PI 16:0_18:3

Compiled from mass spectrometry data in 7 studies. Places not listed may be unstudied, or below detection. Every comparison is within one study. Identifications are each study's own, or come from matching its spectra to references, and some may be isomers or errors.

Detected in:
liver (Mus musculus) | 2 studies
bulb (Allium sativum) | 1 study
aerial parts (Arabidopsis thaliana) | 1 study
skeletal muscle (Danio rerio) | 1 study
fruit (Fragaria x ananassa) | 1 study
whole body (Haemonchus contortus) | 1 study
A549 cells (Homo sapiens) | 1 study
A549 cells (Homo sapiens with Rickettsia parkeri) | 1 study
leaf (Lactuca sativa) | 1 study
fruit (Malus domestica) | 1 study
leaf (Ocimum basilicum) | 1 study
aerial parts (Oryza sativa) | 1 study
aerial parts (Solanum melongena) | 1 study

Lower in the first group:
chronic 10% CCl4 vs olive oil control, in liver of adult male mice: 2.3-fold (n=6)